Metabolites in sputum from people with cystic fibrosis before nontuberculous mycobacterial infection (negative-ion LC-MS)

Sputum was collected during routine clinical care from people with cystic fibrosis, before their first sputum culture positive for nontuberculous mycobacteria, and frozen without processing. Small molecules were profiled by reversed-phase liquid chromatography with quadrupole time-of-flight mass spectrometry in negative ion mode. Cystic fibrosis sputum is a mix of airway mucus, inflammatory cells (mainly neutrophils), saliva and a resident microbial community, so its metabolites come from both host and microbes.

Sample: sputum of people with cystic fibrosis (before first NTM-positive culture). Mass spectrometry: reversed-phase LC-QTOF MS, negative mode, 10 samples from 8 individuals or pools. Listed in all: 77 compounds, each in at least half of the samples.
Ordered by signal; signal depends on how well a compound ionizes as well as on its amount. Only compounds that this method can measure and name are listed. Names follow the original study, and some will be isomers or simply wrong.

Arachidonic acid; Phenylalanine; Oleic acid; Stearic acid; Tryptophan; Nervonic acid; Linoleic acid; Palmitic acid; 3-Methyl-2-oxopentanoic acid; Palmitoleic acid; Docosahexaenoic acid; FA 20:1; Xanthosine; Deoxyinosine: seen in 7 of 10; Erucic acid; Thymine: seen in 9 of 10; Hyodeoxycholic acid; Taurine; Histidine; N-Acetylmethionine; Inosine: seen in 8 of 10; LPE 18:0; Pantothenic acid: seen in 9 of 10; Arachidic acid.
3-(4-Hydroxyphenyl)lactic acid; 2-Hydroxy-3-methylbutyric acid; Myristic acid; Lysine; Behenic acid; Glutamic acid: seen in 9 of 10; Heptadecanoic acid; Gluconic acid: seen in 9 of 10; Glutaric acid: seen in 9 of 10; FAD: seen in 9 of 10; Lignoceric acid; Azelaic acid; Ornithine; Lauric acid; N-Acetylleucine; 5-Hydroxytryptophan: seen in 8 of 10; 4-Hydroxyphenylacetic acid: seen in 9 of 10; N-Acetylneuraminic acid: seen in 8 of 10; Phenylpyruvic acid: seen in 7 of 10; Aspartic acid: seen in 9 of 10; Xanthosine 5'-phosphate: seen in 6 of 10; Methylmaleic acid: seen in 9 of 10; Glycocholic acid: seen in 9 of 10; Thymidine: seen in 6 of 10.
UMP: seen in 6 of 10; N-Acetylphenylalanine; Cholic acid: seen in 5 of 10; Citrulline: seen in 6 of 10; Tricosanoic acid; Prostaglandin E2; Kynurenine: seen in 9 of 10; Serine; Kynurenic acid: seen in 6 of 10; Hexacosanoic acid; Myristoleic acid; Arginine; Theophylline: seen in 5 of 10; Suberic acid: seen in 9 of 10; 1-Methyluric acid: seen in 5 of 10; Indole-3-acetic acid: seen in 8 of 10; Tridecanoic acid; 4-Hydroxybenzoic acid: seen in 7 of 10; Sebacic acid: seen in 9 of 10; N-Acetyltryptophan; Leukotriene B4: seen in 5 of 10; Glycine: seen in 6 of 10; 12-Hydroxydodecanoic acid: seen in 8 of 10; N-Acetylcysteine: seen in 5 of 10.
2-Hydroxy-4-(methylthio)butyric acid: seen in 6 of 10; 3-Methylxanthine: seen in 6 of 10; Glucuronic acid: seen in 6 of 10; Biliverdin: seen in 6 of 10; N-Oleoylglycine: seen in 5 of 10.

Free fatty acids, led by arachidonic, oleic and stearic acids, sit at the top alongside phenylalanine and tryptophan, in keeping with lipid release and protein breakdown in inflamed airway secretions. The arachidonic acid products prostaglandin E2 and leukotriene B4, a neutrophil chemoattractant, are also detected. Bile acids such as glycocholic and cholic acid are present; these are often found in cystic fibrosis airways and are usually attributed to reflux and aspiration.